Kansl1, KAT8 regulatory NSL complex subunit 1, Rattus norvegicus [A0A8I6AJF7]

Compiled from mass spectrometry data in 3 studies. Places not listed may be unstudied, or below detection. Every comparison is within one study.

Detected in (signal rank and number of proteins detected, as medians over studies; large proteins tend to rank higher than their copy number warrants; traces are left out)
* INS-1E cells	no. 4600 of 10000 (1 study)

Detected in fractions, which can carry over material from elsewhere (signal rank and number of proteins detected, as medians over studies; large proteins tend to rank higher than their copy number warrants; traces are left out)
* INS-1E cells, nucleus	no. 2300 of 9300 (1 study)
* INS-1E cells, membranes	no. 2800 of 9300 (1 study)

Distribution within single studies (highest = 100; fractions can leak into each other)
* fractions of INS-1E cells: nucleus 100, membranes 67, whole 31

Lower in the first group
* thapsigargin 200 nM (16 h) vs untreated — rat INS-1E insulinoma cells — 1.4-fold (n=2)
* thapsigargin 200 nM (24 h) vs untreated — rat INS-1E insulinoma cells — 1.4-fold (n=2)
* 3 days of differentiation vs undifferentiated myoblasts — membrane-enriched fraction of rat L6 myoblast cell line differentiated into myotubes — 1.7-fold (n=3)
* 7-day myotubes vs undifferentiated myoblasts — membrane-enriched fraction of rat L6 myoblast cell line differentiated into myotubes — 2.1-fold (n=3)

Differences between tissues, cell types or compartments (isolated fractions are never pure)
* membrane fraction vs total lysate — Rattus norvegicus INS-1E cells — 1.7-fold higher (n=3)
* nucleus vs total lysate — Rattus norvegicus INS-1E cells — 3-fold higher (n=3)